Title: Uprt Uracil phosphoribosyltransferase homolog in Rattus norvegicus

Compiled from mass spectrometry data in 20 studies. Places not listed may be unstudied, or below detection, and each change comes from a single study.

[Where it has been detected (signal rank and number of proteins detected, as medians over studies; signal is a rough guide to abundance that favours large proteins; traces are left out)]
  cultured neuronal cells  rank 2400 of 6300 (1 study)
  PC12 cells  rank 2000 of 3700 (2 studies, 2000 to 2100)
  bone marrow mesenchymal stromal cells  rank 3000 of 7300 (1 study)
  cardiac fibroblasts  rank 1900 of 2800 (1 study)
  INS-1E cells  rank 3700 of 10000 (1 study)
  INS-1 cells  rank 2700 of 5000 (1 study)
  cerebellar white matter  rank 2700 of 4900 (1 study)
  cardiomyocytes  rank 2400 of 4000 (1 study)
  cortical neurons  rank 2700 of 4700 (1 study)
  heart primordium  rank 3600 of 7200 (1 study)
  kidney  rank 3800 of 7600 (2 studies, 3600 to 4000)
  primitive heart tube  rank 3700 of 7100 (1 study)
  frontal cortex  rank 3200 of 4800 (1 study)
  cerebellum molecular layer  rank 3400 of 5100 (1 study)
  glomerulus  rank 3900 of 6200 (1 study)
  spinal cord  rank 4300 of 7100 (1 study)
  hippocampus  rank 5300 of 8500 (2 studies, 5000 to 5500)

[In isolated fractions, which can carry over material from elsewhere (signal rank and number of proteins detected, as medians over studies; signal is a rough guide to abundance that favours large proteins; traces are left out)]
  INS-1E cells, cytoplasm  rank 1500 of 6800 (1 study)

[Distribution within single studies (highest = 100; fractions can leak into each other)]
  fractions of INS-1E cells: cytoplasm 100, whole 26, membranes 3, nucleus 1

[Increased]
  membrane-enriched fraction of rat L6 myoblast cell line differentiated into myotubes | 3 days of differentiation vs undifferentiated myoblasts | 1.5× (n=3)
  membrane-enriched fraction of rat L6 myoblast cell line differentiated into myotubes | 7-day myotubes vs undifferentiated myoblasts | 2× (n=3)

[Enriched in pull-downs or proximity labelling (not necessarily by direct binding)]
  anti-AKAP2 immunoprecipitations from primary rat cardiac fibroblasts | AKAP2 immunoprecipitation vs control IgG | quantified only in AKAP2 IP (n=3)

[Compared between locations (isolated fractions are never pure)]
  Rattus norvegicus | cardiac fibroblasts vs cardiomyocytes | 1.7× higher (n=3)
  Rattus norvegicus INS-1E cells | cytoplasm vs total lysate | 2.9× higher (n=3)
  Rattus norvegicus INS-1E cells | membrane fraction vs total lysate | 11× lower (n=3)
  Rattus norvegicus INS-1E cells | nucleus vs total lysate | 16× lower (n=3)